== Plasmodium falciparum PF3D7_1123400, Translation elongation factor EF-1, subunit alpha, putative ==

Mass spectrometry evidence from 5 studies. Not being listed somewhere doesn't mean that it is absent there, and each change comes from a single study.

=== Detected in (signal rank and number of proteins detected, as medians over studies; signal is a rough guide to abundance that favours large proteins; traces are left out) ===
• asexual blood stage (Plasmodium falciparum with Homo sapiens)	rank 500 of 5900 (1 study)
• cultured cells	rank 560 of 3800 (2 studies, 520 to 610)
• stage V gametocytes	rank 570 of 2300 (1 study)
• gametocytes	rank 1000 of 4300 (1 study)
• cultured cells (Plasmodium falciparum with Homo sapiens)	rank 920 of 2600 (1 study)